# utp6, U3 small nucleolar RNA-associated protein 6 homolog in Danio rerio

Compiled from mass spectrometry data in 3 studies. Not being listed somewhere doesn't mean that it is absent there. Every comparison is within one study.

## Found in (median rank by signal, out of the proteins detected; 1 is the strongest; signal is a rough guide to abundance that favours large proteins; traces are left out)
• PAC2 cells | rank 1800 of 6400 (1 study)
• larval trunk | rank 4000 of 6800 (1 study)
• liver | rank 3600 of 5200 (1 study)

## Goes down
• zebrafish PAC2 embryonic cell line cultured cells; day 28 (late stationary phase) vs day 4 (early exponential phase): 2.1x (n=3)
• zebrafish PAC2 embryonic cell line cultured cells; day 18 (early stationary phase) vs day 7 (mid-exponential phase): 2x (n=3)